## ME3 – NADP-dependent malic enzyme, mitochondrial in Homo sapiens (entries 1 to 151 of 302)

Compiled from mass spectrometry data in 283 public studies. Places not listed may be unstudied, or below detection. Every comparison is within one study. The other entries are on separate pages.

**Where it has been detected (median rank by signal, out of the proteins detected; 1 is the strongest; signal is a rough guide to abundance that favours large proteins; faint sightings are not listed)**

temporal cortex: rank 410 of 4800 (2 studies, 390 to 440)
premotor cortex: rank 390 of 3700 (1 study)
frontal cortex: rank 400 of 3500 (6 studies, 320 to 1500)
cerebral cortex: rank 500 of 5500 (5 studies, 400 to 620)
entorhinal cortex: rank 530 of 4800 (1 study)
Purkinje cells: rank 450 of 3400 (1 study)
CA1 region of hippocampus: rank 600 of 5300 (1 study)
hippocampus: rank 540 of 4100 (4 studies, 490 to 810)
dorsolateral prefrontal cortex: rank 450 of 2800 (1 study)
middle temporal gyrus: rank 510 of 3200 (1 study)
sensorimotor cortex: rank 530 of 3200 (1 study)
perirhinal cortex: rank 680 of 4900 (1 study)
dentate gyrus: rank 700 of 4900 (1 study)
brain: rank 690 of 4700 (5 studies, 160 to 1600)
SEM cells: rank 1000 of 8100 (1 study)
temporal lobe: rank 700 of 3800 (1 study)
substantia nigra: rank 830 of 5000 (2 studies, 740 to 930)
left atrium: rank 860 of 5300 (1 study)
hippocampal graft (Homo sapiens with Mus musculus): rank 1100 of 7600 (1 study)
adipocytes: rank 760 of 3700 (2 studies, 700 to 830)
amygdala: rank 560 of 1700 (1 study)
right ventricle myocardium: rank 700 of 2600 (1 study)
prefrontal cortex: rank 560 of 1600 (3 studies, 460 to 680)
right atrium: rank 1000 of 5200 (2 studies, 950 to 1100)
heart left ventricle: rank 980 of 4300 (4 studies, 900 to 1000)
lymphoma cell lines: rank 1600 of 9100 (1 study)
medulla oblongata: rank 880 of 2900 (1 study)
ARPE-19 cells: rank 1500 of 8300 (1 study)
kidney tubulointerstitium: rank 1400 of 6800 (1 study)
olfactory bulb: rank 970 of 3000 (2 studies, 510 to 1400)
left ventricle myocardium: rank 920 of 2700 (2 studies, 750 to 1100)
brainstem: rank 1100 of 4000 (1 study)
synovial membrane: rank 1500 of 7000 (1 study)
temporal artery: rank 1200 of 4200 (1 study)
parietal cortex: rank 1100 of 3700 (1 study)
cerebellum: rank 1200 of 3700 (5 studies, 480 to 1500)
white matter: rank 1100 of 3100 (4 studies, 620 to 1500)
SaOS-2 cells: rank 1700 of 7000 (1 study)
subcutaneous adipose tissue: rank 1400 of 4800 (2 studies, 690 to 2200)
thoracic aorta: rank 1800 of 6800 (1 study)
left ventricle: rank 1500 of 5000 (5 studies, 610 to 2000)
myocardium: rank 1200 of 2800 (1 study)
MAST109 cells: rank 2200 of 8700 (1 study)
umbilical vein endothelial cells: rank 1900 of 6500 (1 study)
valve interstitial cells: rank 2100 of 7600 (1 study)
motor cortex: rank 1300 of 3000 (1 study)
granulosa cells: rank 1600 of 4600 (1 study)
occipital artery: rank 1600 of 4200 (1 study)
interventricular septum: rank 1800 of 5400 (1 study)
esophagus: rank 1900 of 6000 (1 study)
occipital cortex: rank 1500 of 3800 (1 study)
EA.hy926 cells: rank 2200 of 7900 (2 studies, 1900 to 2500)
midbrain organoids: rank 2000 of 6300 (1 study)
Capan-2 cells: rank 1800 of 4900 (1 study)
pancreatic cancer cell lines: rank 1500 of 3500 (1 study)
retinal pigment epithelium: rank 2200 of 7100 (1 study)
high-grade glioma: rank 1700 of 4600 (1 study)
ME-1 cells: rank 2000 of 5800 (1 study)
foreskin fibroblasts: rank 2200 of 7200 (1 study)
meninges: rank 1300 of 2400 (1 study)
synovial fibroblasts: rank 2100 of 6000 (1 study)
mobilized peripheral blood CD34+ cells: rank 2500 of 8300 (1 study)
cardiac organoids: rank 1700 of 3900 (1 study)
heart: rank 1800 of 4200 (3 studies, 850 to 1900)
Mast97 cells: rank 2600 of 8700 (1 study)
coronary artery endothelial cells: rank 1300 of 2100 (1 study)
VCaP cells: rank 2300 of 7100 (1 study)
A549 cells (Homo sapiens with Human adenovirus C serotype 5): rank 2100 of 5600 (1 study)
KCNR cells: rank 2600 of 8700 (1 study)
kidney tubules: rank 2000 of 5000 (1 study)
bone marrow mesenchymal stromal cells: rank 2200 of 5800 (1 study)
testis: rank 1800 of 3900 (2 studies, 900 to 2600)
cerebral organoids: rank 2200 of 5700 (2 studies, 1900 to 2400)
A549 cells (Homo sapiens with Influenza A virus): rank 2700 of 8800 (2 studies, 2700 to 2800)
cortical organoids: rank 2300 of 6100 (1 study)
LS1034 cells: rank 2600 of 7900 (1 study)
RPE1 cells: rank 2100 of 5100 (2 studies, 1700 to 2400)
THP-1 macrophages (Homo sapiens with Vaccinia virus): rank 2500 of 7200 (1 study)
iPSC-derived neurons: rank 2500 of 6900 (3 studies, 1700 to 2700)
right atrial appendage: rank 1900 of 3900 (1 study)
H441 cells: rank 2600 of 7600 (3 studies, 2100 to 3100)
astrocytes: rank 2300 of 5600 (1 study)
patient-derived tumoroids: rank 2500 of 6600 (1 study)
kidney cortex: rank 2100 of 4600 (2 studies, 2000 to 2200)
H1299 cells: rank 2700 of 7500 (2 studies, 710 to 4600)
intestinal epithelial cell monolayers: rank 2300 of 5500 (1 study)
brain organoids (Homo sapiens with Oropouche virus): rank 2300 of 5200 (1 study)
paraganglioma: rank 1900 of 3500 (1 study)
astrocytes (Homo sapiens with Severe acute respiratory syndrome coronavirus 2): rank 2400 of 5600 (1 study)
mesangial cells: rank 2700 of 6800 (1 study)
renal proximal tubular epithelial cells: rank 2800 of 7500 (1 study)
EBC-1 cells: rank 2700 of 7100 (1 study)
renal proximal tubular epithelial cells (Homo sapiens with BK polyomavirus): rank 2800 of 7500 (1 study)
glioblastoma tumor: rank 1800 of 3100 (1 study)
NB1 cells: rank 3000 of 8300 (2 studies, 2200 to 3800)
medulloblastoma tumor: rank 3000 of 8300 (1 study)
thyroid gland: rank 2100 of 4000 (1 study)
astrocytes (Homo sapiens with Human immunodeficiency virus 1 with Severe acute respiratory syndrome coronavirus 2): rank 2500 of 5600 (1 study)
internal thoracic artery endothelial cells: rank 1800 of 3000 (1 study)
pancreatic tumor: rank 3100 of 8200 (2 studies, 2500 to 3600)
GAMG cells: rank 2800 of 7000 (2 studies, 2000 to 3700)
transplanted colon organoids: rank 2300 of 4700 (1 study)
iPSC-derived macrophages: rank 2800 of 6400 (2 studies, 1600 to 3900)
lung: rank 3400 of 9800 (2 studies, 3100 to 3700)
A549 cells: rank 3000 of 7500 (10 studies, middle half 2500 to 3800)
medulloblastoma: rank 3000 of 7700 (2 studies, 3000 to 3100)
pancreas: rank 2600 of 5500 (2 studies, 2500 to 2700)
enteroids: rank 2800 of 6300 (1 study)
kidney endothelial cells: rank 3200 of 8500 (1 study)
leukemic stem/progenitor cells: rank 3100 of 7800 (1 study)
skin tumor: rank 2800 of 6500 (1 study)
pelvis bone marrow: rank 2600 of 5500 (1 study)
skull bone marrow: rank 2300 of 4300 (1 study)
soleus muscle: rank 2100 of 3600 (1 study)
induced neurons: rank 3100 of 7600 (3 studies, 2200 to 4900)
pancreatic islets: rank 2700 of 5800 (2 studies, 2000 to 3400)
LX-2 cells: rank 3100 of 7300 (2 studies, 2700 to 3500)
iPSC-derived endothelial cells: rank 3000 of 6700 (1 study)
lung endothelial cells: rank 3400 of 8500 (1 study)
cultured adipocytes: rank 2800 of 6000 (1 study)
kidney: rank 2300 of 3800 (4 studies, 1200 to 2900)
PSN1 cells: rank 3500 of 8900 (1 study)
fibroblasts: rank 3100 of 7200 (2 studies, 2400 to 3900)
SU.86.86 cells: rank 3300 of 7900 (1 study)
NCI-H660 cells: rank 3600 of 9500 (1 study)
pancreatic neuroendocrine neoplasm: rank 3100 of 7000 (1 study)
monocyte-derived macrophages: rank 2900 of 5900 (3 studies, 1700 to 3400)
glioblastoma primary cells: rank 2100 of 3200 (1 study)
colon: rank 2500 of 4400 (2 studies, 1000 to 4000)
endothelial cells: rank 2500 of 4300 (1 study)
A549-hACE2 cells: rank 3100 of 6700 (1 study)
fibroblasts (Homo sapiens with Human betaherpesvirus 5): rank 3200 of 6900 (1 study)
A549-hACE2 cells (Homo sapiens with Severe acute respiratory syndrome coronavirus 2): rank 3200 of 6700 (1 study)
22Rv1 cells: rank 2800 of 5100 (1 study)
dermal microvascular endothelial cells: rank 3200 of 6500 (1 study)
colon organoids: rank 3400 of 7500 (1 study)
skeletal muscle: rank 2600 of 4200 (3 studies, 1200 to 2700)
colon goblet cells: rank 3300 of 6800 (1 study)
lung adenocarcinoma cells: rank 3400 of 7100 (2 studies, 3000 to 3700)
blood outgrowth endothelial cells: rank 3700 of 8300 (1 study)
endothelial colony forming cells: rank 3700 of 8300 (1 study)
PANC-1 cells: rank 3500 of 7200 (4 studies, 2600 to 4600)
HUVEC: rank 3800 of 8500 (3 studies, 2000 to 4800)
OV231 cells: rank 3500 of 7200 (1 study)
SW1463 cells: rank 3900 of 8600 (1 study)
kidney tubular epithelial cells: rank 4000 of 9200 (1 study)
MDA-MB-231 cells: rank 3600 of 7300 (8 studies, middle half 2700 to 4200)
low-grade serous ovarian carcinoma cell lines: rank 3100 of 5500 (1 study)
SW1990 cells: rank 3500 of 7000 (1 study)
AsPC-1 cells: rank 3100 of 5300 (2 studies, 2500 to 3600)
hTERT RPE-1 cells: rank 3700 of 7800 (2 studies, 3200 to 4300)